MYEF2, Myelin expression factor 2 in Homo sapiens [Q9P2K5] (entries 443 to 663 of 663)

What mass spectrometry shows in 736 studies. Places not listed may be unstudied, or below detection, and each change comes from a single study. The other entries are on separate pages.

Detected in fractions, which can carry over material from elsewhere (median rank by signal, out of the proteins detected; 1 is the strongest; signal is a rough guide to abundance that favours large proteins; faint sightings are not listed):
- fibroblasts, nucleus (Homo sapiens with Murine respirovirus) | #1400 of 6600 (1 study)
- fibroblasts, nucleus | #1400 of 6600 (1 study)
- glioblastoma cells, mitochondria-associated membranes | #1800 of 7500 (1 study)
- IMR-90 cells, insoluble fraction | #2000 of 7300 (1 study)

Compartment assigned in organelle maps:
- nucleus | NCI-H1975 cells, NCI-H2009 cells, NCI-H727 cells, Flp-In 293 cells, U2OS cells, SGBS adipocytes, SGBS preadipocytes

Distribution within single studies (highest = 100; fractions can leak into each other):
- prostate cancer cell lines 100, autonomic ganglia cancer cell lines 93, endometrium cancer cell lines 61, bone cancer cell lines 57, down to stomach cancer cell lines 7
- LCC2 cells 100, MCF7 cells 84, BT-549 cells 79, HCC1187 cells 60, down to HCC1569 cells 27
- T47D cells 100, MCF7 cells 82, CAL-51 cells 79, HCC1143 cells 73, down to MDA-MB-157 cells 33
- HCC1599 cells 100, MDA-MB-453 cells 97, SUM185PE cells 73, BT-549 cells 46, down to MDA-MB-468 cells 28
- cortical neurons 100, neural progenitor cells 27, induced pluripotent stem cells 4
- embryoid bodies 100, induced pluripotent stem cells 78, foreskin fibroblasts 30
- induced pluripotent stem cells 100, HT-29 cells 24, RKO cells 6
- embryoid bodies 100, embryonic stem cells 74, foreskin fibroblasts 44
- embryonic stem cells 100, embryoid bodies 87, foreskin fibroblasts 49
- T47D cells 100, HCC1937 cells 60, MCF7 cells 7, MDA-MB-415 cells 5, down to BT-20 cells 3
- SK-MEL-1 cells 100, G-361 cells 43, RPMI-7951 cells 32, A375 cells 22, down to SH-4 cells 1
- HPB-ALL cells 100, PF-382 cells 84, Jurkat cells 76, RPMI-8402 cells 75, down to COG-LL-394h cells 8
- TT cells 100, COR-L24 cells 23, SU.86.86 cells 19, KYSE-270 cells 4
- embryonic stem cells 100
- induced pluripotent stem cells 100, HUVEC 17, iPSC-derived endothelial cells 15
- RPE1 cells 100, U2OS cells 33, HEK293T cells 31, HCT116 cells 5
- MCF7 cells 100, NCI-H2030 cells 66, SK-MEL-2 cells 62, BLM cells 54, down to LPS141 cells 16
- PANC-1 cells 100, HPAC cells 34, MIA PaCa-2 cells 20, Panc 10.05 cells 13, down to SW1990 cells 1
- LNCaP cells 100, Jurkat cells 70, A549 cells 25, U2OS cells 21, down to K562 cells 1
- SH-SY5Y cells 100, NBL-S cells 96, NLF cells 31
- GIN31 cells 100, astrocytes 82, GIN8 cells 32
- astrocytes membranes 100, GIN31 cells membranes 91
- IGROV1 cells 100, NIH:OVCAR-3 cells 98, KURAMOCHI cells 82, OVSAHO cells 77, down to CaOV3 cells 25
- fractions of HEK293T cells: SEC61b-positive ER membrane vesicles 100, microsomes 55, whole 18

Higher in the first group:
- 22Rv1 prostate cancer cells vs benign RWPE-1 cells, both in MEM — human 22Rv1 prostate cancer cells vs human RWPE-1 benign prostate epithelial cells — 3.6-fold (n=3)
- BRAF inhibitor-resistant vs sensitive A375 cells — human A375 melanoma cells — 4-fold (n=3)
- BRAF-inhibitor-resistant A375R vs parental A375, both DMSO-treated — BRAF-inhibitor-resistant human A375R melanoma cells selected with PLX4032 vs human A375 melanoma cells — quantified only in A375R DMSO (n=4)
- PRDX6 knockdown vs control siRNA — human A549 lung carcinoma cells — 1.7-fold (n=3)
- EBV infection (28 days) vs uninfected — primary B cells isolated from human peripheral blood and cultured — 1.6-fold (n=3)
- triple-negative breast tumor vs matched adjacent non-tumor tissue — surgically resected breast tissue from patients with triple-negative breast cancer — 2.5-fold (n=9)
- day 25 vs day 0 of differentiation — human cerebral organoids derived from stem cells — 1.7-fold (n=4)
- day 43 vs day 0 of differentiation — human cerebral organoids derived from stem cells — 1.6-fold (n=4)
- day 70 vs day 0 of differentiation — human cerebral organoids derived from stem cells — 1.4-fold (n=4)
- day 120 vs day 0 of differentiation — human cerebral organoids derived from stem cells — 1.4-fold (n=4)
- neurons vs neural progenitor cells — cortical neurons differentiated from human induced pluripotent stem cells vs neural progenitor cells differentiated from human induced pluripotent stem cells — 3.6-fold (n=6)
- cortical organoids (IDMA medium) vs undifferentiated iPSCs — 10-week cortical organoids differentiated from human induced pluripotent stem cells vs human induced pluripotent stem cells (UCLiOO017-A-1 line) — 4.2-fold (n=3)
- cortical organoids (BrainPhys medium) vs undifferentiated iPSCs — 10-week cortical organoids differentiated from human induced pluripotent stem cells vs human induced pluripotent stem cells (UCLiOO017-A-1 line) — 2.8-fold (n=3)
- FBL knockdown vs scrambled control, 48 h — cultured human cells — 1.4-fold (n=3)
- FBL knockdown vs scrambled control, 96 h — cultured human cells — 1.5-fold (n=3)
- 14 days of differentiation (PBS) vs undifferentiated — human neural stem cells differentiated in culture for 14 days vs human neural stem cells in culture — 1.8-fold (n=3)
- 30 days of differentiation vs undifferentiated stem cells — human neocortex-derived neuroepithelial stem cell cultures — 3.2-fold (n=3)
- 60 days of differentiation vs undifferentiated stem cells — human neocortex-derived neuroepithelial stem cell cultures — 2.4-fold (n=3)
- 90 days of differentiation vs undifferentiated stem cells — human neocortex-derived neuroepithelial stem cell cultures — 2.3-fold (n=3)
- rosiglitazone vs solvent control — adipocytes differentiated in culture from stromal vascular fraction cells of human subcutaneous adipose tissue — 3.3-fold (n=7)
- embryoid body differentiation vs undifferentiated stem cells — embryoid bodies differentiated from human H9 embryonic stem cells vs human H9 embryonic stem cells — 1.3-fold (n=3)
- gefitinib-resistant HCC827/GR vs parental HCC827 — human HCC827 lung adenocarcinoma cells — 3.3-fold (n=3)
- MRPS27 knockout vs wild type — human HEK293 cells — 2.1-fold (n=4)
- MRPS31 knockout vs wild type — human HEK293 cells — 2.1-fold (n=4)
- chronic heat stress 39 °C for 1 day vs 37 °C, wild type — human HEK293T cells — 2.3-fold (n=3)
- chronic heat stress 39 °C for 4 days vs 37 °C, wild type — human HEK293T cells — 1.8-fold (n=3)
- chronic heat stress 39 °C for 1 day vs 37 °C, Hsp90α knockout — human HEK293T cells — 1.7-fold (n=3)
- chronic heat stress 39 °C for 4 days vs 37 °C, Hsp90α knockout — human HEK293T cells — 2.4-fold (n=3)
- chronic heat stress 39 °C for 4 days vs 37 °C, Hsp90β knockout — human HEK293T cells — 1.8-fold (n=3)
- DMAC1 knockout vs wild type — human HEK293T cells — 2-fold (n=3)
- NDUFB3 knockout vs wild type — human HEK293T cells — 1.6-fold (n=3)
- NDUFB10 knockout vs wild type — human HEK293T cells — 2.5-fold (n=3)
- HCMV infection (48 h) vs mock, in wild-type cells — human HFF-1 foreskin fibroblasts — 1.7-fold (n=4)
- HCMV infection (72 h) vs mock, in wild-type cells — human HFF-1 foreskin fibroblasts — 1.9-fold (n=4)
- Ngn2-induced neurons (18 days) vs hiPSCs — human hiPSC-derived Ngn2-induced neurons vs human hiPSCs — 3.5-fold (n=2)
- day 4 vs day 0 of neuronal differentiation — H9 human embryonic stem cells differentiating into induced neurons by NGN2 induction — 1.8-fold (n=2)
- day 6 vs day 0 of neuronal differentiation — H9 human embryonic stem cells differentiating into induced neurons by NGN2 induction — 2.4-fold (n=2)
- day 8 vs day 0 of neuronal differentiation — H9 human embryonic stem cells differentiating into induced neurons by NGN2 induction — 2.3-fold (n=2)
- day 10 vs day 0 of neuronal differentiation — H9 human embryonic stem cells differentiating into induced neurons by NGN2 induction — 2.6-fold (n=2)
- day 12 vs day 0 of neuronal differentiation — H9 human embryonic stem cells differentiating into induced neurons by NGN2 induction — 3.2-fold (n=2)
- 9 days of differentiation vs undifferentiated iPSCs — human iPSC-derived NGN2-induced glial-free excitatory neurons (igNeurons) differentiated from iPSCs — 5.4-fold (n=3)
- day 40 neurons vs undifferentiated iPSCs — human iPSC-derived NGN2-induced glial-free excitatory neurons (igNeurons) differentiated from iPSCs — 2.6-fold (n=3)
- day 7 of neuronal induction vs undifferentiated iPSCs — human iPSC-derived cells carrying doxycycline-inducible NGN2, cultured feeder-free — 3.3-fold (n=3)
- day 14 of neuronal induction vs undifferentiated iPSCs — human iPSC-derived cells carrying doxycycline-inducible NGN2, cultured feeder-free — 2.9-fold (n=3)
- iPSC 201B7 vs parental dermal fibroblasts — human induced pluripotent stem cells 201B7 vs human dermal fibroblasts HDF1388 in culture — 11-fold (n=3)
- day 3 of neuronal differentiation vs undifferentiated iPSCs — human KOLF2.1J iPSCs differentiated into neurons in culture — 1.7-fold (n=5)
- day 7 of neuronal differentiation vs undifferentiated iPSCs — human KOLF2.1J iPSCs differentiated into neurons in culture — 4.5-fold (n=5)
- day 10 of neuronal differentiation vs undifferentiated iPSCs — human KOLF2.1J iPSCs differentiated into neurons in culture — 4.1-fold (n=5)
- day 14 of neuronal differentiation vs undifferentiated iPSCs — human KOLF2.1J iPSCs differentiated into neurons in culture — 3.9-fold (n=5); this study has 2 more such comparisons
- day 3 vs day 0 of doxycycline-induced NGN3 differentiation — human NGN3-inducible iPSC-derived neurons (NGN3m line) differentiated in culture — 1.5-fold (n=3)
- day 5 vs day 0 of doxycycline-induced NGN3 differentiation — human NGN3-inducible iPSC-derived neurons (NGN3m line) differentiated in culture — 4.3-fold (n=3)
- day 5 vs day 3 of doxycycline-induced NGN3 differentiation — human NGN3-inducible iPSC-derived neurons (NGN3m line) differentiated in culture — 2.7-fold (n=3)
- day 7 of differentiation vs day 0 iPSCs — human Ff-I01 iPSCs differentiated into hepatocyte-like cells in 2D culture — 1.8-fold (n=3)
- day 9 of differentiation vs day 0 iPSCs — human Ff-I01 iPSCs differentiated into hepatocyte-like cells in 2D culture — 1.7-fold (n=3)
- day 11 of differentiation vs day 0 iPSCs — human Ff-I01 iPSCs differentiated into hepatocyte-like cells in 2D culture — 1.3-fold (n=3)
- imatinib-resistant ImR vs parental K562, both drug-free — human K562 chronic myeloid leukemia cells and their imatinib-resistant derivative ImR — 5.4-fold (n=4)
- differentiation day 3 (72 h) vs proliferating myoblasts (day -1) — immortalized human KM155C25 skeletal muscle satellite cells — 1.5-fold (n=3)
- differentiation day 4 (96 h) vs proliferating myoblasts (day -1) — immortalized human KM155C25 skeletal muscle satellite cells — 1.8-fold (n=3)
- lymphocyte-rich hepatocellular carcinoma vs adjacent normal tissue — formalin-fixed paraffin-embedded liver tissue from patients with hepatocellular carcinoma — 2.8-fold (n=13)
- LNCaP prostate cancer cells vs benign RWPE-1 cells, both in MEM — human LNCaP prostate cancer cells vs human RWPE-1 benign prostate epithelial cells — 1.8-fold (n=3)
- compound T (48 h) vs DMSO — human LNCaP cells — 1.6-fold (n=3)
- day 15 of differentiation vs day 0, wild type — human LUHMES cells differentiated towards neurons in culture — 5.6-fold (n=3)
- large cell neuroendocrine carcinoma vs adenocarcinoma — early-stage non-small cell lung cancer tumours — 2.2-fold (n=10)
- transformed M1B26 cells vs MCF10A cells — FACS-sorted green-labelled human M1B26 cells (transformed MCF10A derivative) vs FACS-sorted red-labelled human MCF10A breast epithelial cells — 2.1-fold (n=5)
- TA shRNA knockdown vs wild type (10 days) — human MKL-1 Merkel cell carcinoma cells — 1.8-fold (n=3)
- differentiation time point 10 vs time point 1 — human iPSC-derived patterned motor neurons — 2.5-fold (n=2)
- DNMT3L knockout vs wild type — chromatin-enriched fraction of human H9 naive pluripotent stem cells — 1.7-fold (n=3)
- neural progenitor cells vs pluripotent stem cells — neural progenitor cells differentiated from human induced pluripotent stem cells vs human induced pluripotent stem cells — 5.7-fold (n=6)
- day 21 neural stem cells vs day 0 iPSCs — 3D neural stem cell spheroids derived from human SBAD2 iPSCs by neural induction vs human SBAD2 induced pluripotent stem cells — 1.8-fold (n=5)
- acinar cell carcinoma vs normal — formalin-fixed paraffin-embedded pancreas tissue from people — 3.2-fold (n=9)
- pancreatoblastoma vs normal — formalin-fixed paraffin-embedded pancreas tissue from people — 3.6-fold (n=9)
- compound T (48 h) vs DMSO — human PC3 cells — 1.6-fold (n=3)
- day 3 vs day 0 of neuronal induction, 2D culture — human ReNcell neural stem cells differentiated into neurons — 1.6-fold (n=2)
- day 8 vs day 0 of neuronal induction, 2D culture — human ReNcell neural stem cells differentiated into neurons — 1.7-fold (n=2)
- day 18 vs day 0 of neuronal induction, 2D culture — human ReNcell neural stem cells differentiated into neurons — 1.4-fold (n=2)
- day 8 vs day 0 of neuronal induction, 3D culture — human ReNcell neural stem cells differentiated into neurons — 1.5-fold (n=2)
- day 18 vs day 0 of neuronal induction, 3D culture — human ReNcell neural stem cells differentiated into neurons — 1.7-fold (n=2)
- rosiglitazone vs DMSO (4 days) — in vitro differentiated human SGBS adipocytes — 1.5-fold (n=4)
- 10 µM TBBPS vs DMSO (4 days) — in vitro differentiated human SGBS adipocytes — 1.6-fold (n=4)
- rosiglitazone vs DMSO (8 days) — in vitro differentiated human SGBS adipocytes — 1.6-fold (n=3)
- 10 µM TBBPS vs DMSO (8 days) — in vitro differentiated human SGBS adipocytes — 1.6-fold (n=4)
- differentiated vs undifferentiated, wild type — human SH-SY5Y neuroblastoma cells — 2-fold (n=3)
- synovial sarcoma vs undifferentiated pleomorphic sarcoma — formalin-fixed paraffin-embedded soft tissue sarcoma tumours from patients — 1.7-fold (n=8)
- 4 days vs 0 min of differentiation — human pluripotent stem cells differentiating into cerebral organoids — 1.6-fold (n=4)
- 8 days vs 0 min of differentiation — human pluripotent stem cells differentiating into cerebral organoids — 1.8-fold (n=4)
- 2% DMSO vs N2B27 medium without DMSO — human naive pluripotent stem cells differentiated in 2D culture toward trophectoderm — 3.9-fold
- temozolomide for 6 days vs untreated — human U251 glioblastoma cells under continuous temozolomide treatment — 1.7-fold (n=5)
- CPSF6 knockdown vs non-silencing control, both at 37 °C — human U-2 OS osteosarcoma cells — 2-fold (n=4)
- CPSF6 knockdown vs non-silencing control, both at 39 °C — human U-2 OS osteosarcoma cells — 2.1-fold (n=4)
- TA shRNA knockdown vs wild type (10 days) — human WaGa Merkel cell carcinoma cells — 2.3-fold (n=3)

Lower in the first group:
- osteogenic induction for 14 days vs growth medium (day 0), control shRNA cells — human ASC/TERT1 adipose-derived mesenchymal stem cells carrying a control shRNA vector — 1.7-fold (n=3)
- schizophrenia patient-derived vs healthy control-derived — cerebral organoids (35-40 days in vitro) differentiated from human induced pluripotent stem cells — 1.5-fold (n=8)
- differentiated cells vs stem cells — differentiated epithelial cells of human colon organoids grown in vitro vs stem cells of human colon organoids grown in vitro — 2-fold (n=3)
- E326K GCase overexpression vs empty vector — human Flp-In T-REx HEK293 cells inducibly expressing V5-FLAG-tagged GCase or empty vector — 1.3-fold (n=2)
- venetoclax-azacitidine resistant subline vs parental — human HL-60 acute myeloid leukemia cells — 2.5-fold (n=4)
- PLD3 knockout vs wild type — human HMC3 microglia cells — 1.6-fold (n=3)
- ionizing radiation-induced senescence vs proliferating cells — human hTERT RPE-1 retinal pigment epithelial cells — 1.6-fold (n=4)
- Zika virus infection vs mock, in empty-vector control cells — human Huh7.5 hepatoma cells transduced with lentivirus — quantified only in control mock (n=4)
- dengue virus 2 infection vs mock, in empty-vector control cells — human Huh7.5 hepatoma cells transduced with lentivirus — quantified only in control mock (n=5)
- replicative senescent vs proliferative — NP-40-insoluble fraction of human IMR90 lung fibroblasts — 1.7-fold (n=4)
- replicative senescent vs proliferative, both ATP-supplemented — NP-40-insoluble fraction of human IMR90 lung fibroblasts — 1.7-fold (n=4)
- replicative senescent vs proliferative — total lysate of human IMR90 lung fibroblasts — 1.8-fold (n=4)
- Inflachromene (5 days) vs untreated — proliferative early-passage human IMR90 lung fibroblasts — 2-fold (n=3)
- replicative senescence vs proliferative cells — human IMR90 lung fibroblasts — 1.6-fold (n=4)
- induced hepatocytes vs iPSCs, both control — induced hepatocytes differentiated from human iPSCs in culture vs human induced pluripotent stem cells — 1.8-fold (n=5)
- iPSC-derived endothelial cells (day 21) vs undifferentiated iPSCs — human iPSC-derived endothelial cells vs human induced pluripotent stem cells — 4.8-fold (n=3)
- passage 0 vs day 17 of differentiation — human induced pluripotent stem cells differentiated into keratinocytes in culture — 2.4-fold (n=5)
- day 21 of differentiation vs day 0 iPSCs — human Ff-I01 iPSCs differentiated into hepatocyte-like cells in 2D culture — 2.2-fold (n=3)
- basal-out suspension culture vs Matrigel culture, both in differentiation medium for 6 days — human jejunal enteroids derived from adult stem cells — 6.1-fold (n=4)
- apical-out suspension culture vs Matrigel culture, both in differentiation medium for 6 days — human jejunal enteroids derived from adult stem cells — 2.7-fold (n=4)
- chronic BRAF-inhibitor resistant vs parental, both DMSO-treated — human K029A melanoma cells — 2.1-fold (n=3)
- fibrotic honeycomb airways vs non-fibrotic control airways — airway cells laser-microdissected from human lung tissue sections — 2.3-fold (n=6)
- palbociclib (7 days) vs DMSO, in serum-containing medium — human MDA-MB-231 breast cancer cells — 1.4-fold (n=2)
- palbociclib (7 days) vs DMSO, serum-free medium for the last 24 h — human MDA-MB-231 breast cancer cells — 1.3-fold (n=3)
- pancreatic ductal adenocarcinoma vs normal — formalin-fixed paraffin-embedded pancreas tissue from people — 2-fold (n=9)
- day 59 duct-like organoids vs day 13 pancreatic progenitors — pancreatic cells differentiated in vitro from human embryonic stem cell line HUES8 — 1.6-fold (n=3)
- long-term zinc treatment vs untreated — human PC-3 prostate cancer cells — 8.9-fold (n=3)
- palbociclib alone (enlarged) vs palbociclib plus Torin1 for 6 days — human RPE1 cells arrested in G1 with palbociclib — 1.4-fold (n=3)
- 6 h recovery vs no recovery after 1.75 mM formaldehyde, wild type — DNA-cross-linked proteins purified (PxP) from human RPE1 cells — 3.3-fold (n=3)
- 6 h recovery vs no recovery after 1.75 mM formaldehyde, CSB knockout — DNA-cross-linked proteins purified (PxP) from human RPE1 cells — 3.9-fold (n=3)
- SW620 vs SW480 cells — human SW620 colorectal adenocarcinoma cells vs human SW480 colorectal adenocarcinoma cells — 1.3-fold (n=3)
- 32 °C vs 37 °C in CPSF6 knockdown cells — human U-2 OS osteosarcoma cells — 1.7-fold (n=4)
- fibroid vs myometrium — uterine fibroid tissue from women undergoing surgery vs uterine myometrium tissue from women undergoing surgery for uterine fibroids — 1.4-fold (n=39)
- reconditioning with whole blood vs decellularized — tissue-engineered human veins — 1.4-fold (n=15)

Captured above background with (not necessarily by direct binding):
- p62 pull-down vs IgG control, untreated cells — anti-p62 immunoprecipitates from human A549 cells vs IgG control immunoprecipitates from human A549 cells — 3.3-fold (n=4)
- modified AMANZI A RNA pull-down vs sense control RNA pull-down — RNA pull-downs from nuclear extract of human cultured cells — 4.9-fold (n=3)
- unmodified AMANZI A RNA pull-down vs sense control RNA pull-down — RNA pull-downs from nuclear extract of human cultured cells — 4.4-fold (n=3)
- AMANZI G RNA pull-down vs sense control RNA pull-down — RNA pull-downs from nuclear extract of human cultured cells — 6.1-fold (n=3)
- ADAR1 p110 wild-type bait vs GFP control bait, no interferon — tagged-bait pull-downs from human Flp-In T-REx 293 cells — quantified only in p110 WT untreated (n=3)
- ADAR1 p150 wild-type bait vs GFP control bait, no interferon — tagged-bait pull-downs from human Flp-In T-REx 293 cells — quantified only in p150 WT untreated (n=2)
- ADAR1 p110 wild-type bait vs GFP control bait, interferon treated — tagged-bait pull-downs from human Flp-In T-REx 293 cells — quantified only in p110 WT IFN (n=3)
- ADAR1 p150 wild-type bait vs GFP control bait, interferon treated — tagged-bait pull-downs from human Flp-In T-REx 293 cells — quantified only in p150 WT IFN (n=3)
- ADAR1 p150 wild-type bait vs GFP bait, interferon-treated — pull-downs from human Flp-In T-REx 293 cells expressing tagged GFP or ADAR1 — quantified only in p150 WT interferon (n=3)
- organic solvent extraction followed by Ti4+-IMAC capture vs total cell lysate — human 293T cells — quantified only in Ti4+-IMAC capture (n=3)
- CEP70 CC1-2 fragment pull-down vs RAF1 control pull-down — anti-FLAG pull-downs from human HEK293T cells transfected with N-terminal Strep-Flag-tagged constructs — quantified only in CEP70 CC1-2 (n=6)
- ALMS1-sfGFP pull-down vs untagged control pull-down — anti-GFP pull-downs from human HEK293T cells — 2.8-fold (n=7)
- K1 anti-dsRNA antibody pull-down vs control, after RNase T1 treatment — anti-dsRNA antibody pull-downs from RNase T1-treated human HEK293T cell lysate — 9.6-fold (n=4)
- wild-type FUS-eGFP pull-down vs untargeted control pull-down — anti-GFP pull-downs from human iPSC-derived neurons — 6.9-fold (n=3)
- P525L FUS-eGFP pull-down vs untargeted control pull-down — anti-GFP pull-downs from human iPSC-derived neurons — 5-fold (n=3)
- MYB ChIP vs IgG ChIP, both DMSO-treated — ChIP pull-downs of crosslinked chromatin from human Jurkat cells — 2-fold (n=4)
- ERα-Flag BAR without doxycycline vs with doxycycline (ERα-Flag silenced) — anti-Flag BAR pull-downs from human MCF7-Tet-Off cells with inducible ERα-Flag — 8.3-fold (n=3)
- TRIM24 pull-down vs IgG — RIME pull-downs from human MCF-7 cells — 9.5-fold (n=4)
- ERα pull-down vs IgG, both DMSO-treated — RIME pull-downs from human MCF-7 cells — 15-fold (n=4)
- ERα pull-down vs IgG, both dTRIM24-treated — RIME pull-downs from human MCF-7 cells — 15-fold (n=4)
- anti-ER pull-down vs rabbit IgG, both DMSO-treated — RIME pull-downs from human MCF7 cells — 13-fold (n=4)
- anti-ER pull-down vs rabbit IgG, both Nutlin-treated — RIME pull-downs from human MCF7 cells — 26-fold (n=4)
- anti-BAF155 pull-down vs rabbit IgG control — co-immunoprecipitations from nuclear fractions of human NCI-H660 cells — quantified only in BAF155 H660 (n=3)
- UV crosslinked vs non-crosslinked — RNA-binding protein eRIC pull-downs from cultured patient-derived human osteosarcoma cells — 2.8-fold (n=8)
- Flag-VHL pull-down vs control pull-down — anti-FLAG pull-downs from human RCC4 cells — quantified only in Flag-VHL (n=3)
- GFP-FAM111A wild type with doxycycline vs no doxycycline — GFP-Trap pull-downs from human U2OS cells with doxycycline-inducible GFP-FAM111 constructs — quantified only in FAM111A WT (n=3)

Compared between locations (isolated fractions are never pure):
- late vs early endosomes, infected without amphotericin B — Homo sapiens A549 cells — 1.7-fold lower (n=3)
- nucleus vs cytosol, resting cells — Homo sapiens CD4+ T cells — 9.1-fold higher (n=3)
- isolated cerebral vessels vs bulk cortical tissue — cortical brain tissue of healthy adult humans — 5.8-fold higher (n=4)
- DCX-YFP high vs DCX-YFP negative cells, time point 1 — FACS-sorted cells from human cerebral organoids carrying a DCX-YFP reporter — 1.8-fold higher (n=3)
- nucleus vs cytoplasm in mock-infected cells — Homo sapiens cultured cells — 270-fold higher (n=4)
- embryonic stem cells vs foreskin fibroblasts — Homo sapiens — quantified only in hESCs (n=3)
- FOXJ1-positive vs FOXJ1-negative epithelium — laser-microdissected epithelial cells from human fallopian tube lesions and high-grade serous carcinoma — 1.8-fold higher (n=25)
- fibroblasts vs iPSCs — Homo sapiens — 2.6-fold lower (n=3)
- foreskin fibroblasts vs H9 embryonic stem cells — Homo sapiens — 1.7-fold lower (n=3)
- foreskin fibroblasts vs HS980 embryonic stem cells — Homo sapiens — 2.1-fold lower (n=3)
- nuclear vs cytoplasmic fraction, mock-infected — Homo sapiens foreskin fibroblasts — quantified only in Nucleus mock (n=3)
- nuclear fraction vs cytoplasmic fraction — Homo sapiens HEK293F cells — 29-fold higher (n=4)
- HLE cells vs PH5CH hepatocytes — Homo sapiens — 6.4-fold higher (n=3)
- HT-29 cells vs iPSCs — Homo sapiens — 4.1-fold lower (n=3)
- HUVECs vs iPSCs — Homo sapiens — 4.5-fold lower (n=3)
- hiPS cells vs HEK293 cells, both carrying inducible KRAB-dCas9 — Homo sapiens — 56-fold higher (n=3)
- neurites vs somata, wild-type ZNF804A — Homo sapiens iPSC-derived cortical neurons — 2.2-fold lower (n=5)
- KURAMOCHI vs CAOV3 cells — Homo sapiens — 3.3-fold higher (n=6)
- nucleus vs cytosol — human neural stem cells — 1.6-fold higher (n=4)
- hSYN1::dTomato+ neurons vs SOX2::EGFP+ progenitors at day 40 — Homo sapiens — 1.5-fold higher (n=3)
- hSYN1::dTomato+ neurons vs SOX2::EGFP+ progenitors at day 120 — Homo sapiens — 1.3-fold higher (n=3)
- islets vs exocrine tissue, non-pregnant — Homo sapiens — 2.7-fold higher (n=6)
- PC3 vs 22RV1 cells, both vehicle controls in full medium — Homo sapiens — 5.2-fold lower (n=2)
- RKO cells vs iPSCs — Homo sapiens — 15-fold lower (n=3)

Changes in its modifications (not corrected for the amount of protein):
- K265 acetylation (Q9P2K5): MS-275 (3 µM, 24 h) vs untreated — human HAP1 cells — 1.5-fold higher (n=3)
- K538 acetylation (Q9P2K5): HDAC3 knockout with catalytically inactive HDAC3 vs wild type — human HAP1 cells — 1.4-fold higher (n=3)
- K577 acetylation (Q9P2K5): MS-275 (3 µM, 24 h) vs untreated — human HAP1 cells — 1.8-fold higher (n=3)
- S17 phosphorylation (Q9P2K5): CT45 siRNA vs control siRNA, carboplatin — human 59M ovarian cancer cells — 1.8-fold lower (n=4)
- S17 phosphorylation (Q9P2K5): cardiac progenitor cell EVs (30 min) vs PBS — human HMEC-1 microvascular endothelial cells — 1.7-fold higher (n=3)
- S17 phosphorylation (Q9P2K5): activation for 6 h vs unstimulated — human Jurkat T cells — 2.4-fold higher (n=3)
- S17 phosphorylation (Q9P2K5): MRTX1257 (24 h) vs DMSO — human MIA PaCa-2 pancreatic cancer cells — 1.5-fold higher (n=4)
- S17 phosphorylation (A0A087WWC8): lapatinib (24 h) vs DMSO — human OE19 oesophageal adenocarcinoma cells — 2-fold lower (n=3)
- S17 phosphorylation (Q9P2K5): 2 µM rosiglitazone vs solvent control — differentiated human SGBS adipocytes at day 12 — 4.5-fold higher (n=4)
- S17 phosphorylation (Q9P2K5): 4 days vs 0 min of differentiation — human pluripotent stem cells differentiating into cerebral organoids — 1.5-fold higher (n=4)
- S17 phosphorylation (Q9P2K5): 8 days vs 0 min of differentiation — human pluripotent stem cells differentiating into cerebral organoids — 1.7-fold higher (n=4)
- S412 phosphorylation (Q9P2K5): okadaic acid vs untreated — human retinal pigment epithelial cells — 1.6-fold higher (n=3)
- S431 phosphorylation (Q9P2K5): ZNF217 knockout vs wild type — human RC-K8 lymphoma cell clones — 1.7-fold higher (n=4)
- S431 phosphorylation (Q9P2K5): DYRK1A(WT)-SFB overexpression vs parental — human RPE-1 retinal pigment epithelial cells — 2.1-fold lower (n=4)
- S431 phosphorylation (Q9P2K5): kinase-dead DYRK1A(K188R)-SFB vs wild-type DYRK1A-SFB overexpression — human RPE-1 retinal pigment epithelial cells — 1.7-fold higher (n=4)
- S481 phosphorylation (Q9P2K5): DYRK1A(WT)-SFB overexpression vs parental — human RPE-1 retinal pigment epithelial cells — 2-fold lower (n=4)
- S481 phosphorylation (Q9P2K5): kinase-dead DYRK1A(K188R)-SFB vs wild-type DYRK1A-SFB overexpression — human RPE-1 retinal pigment epithelial cells — 1.5-fold higher (n=4)
- S483 phosphorylation (Q9P2K5): vvDD-IL2 vaccinia virus infection vs mock — human PANC-1 pancreatic carcinoma cells — 3.4-fold higher (n=4)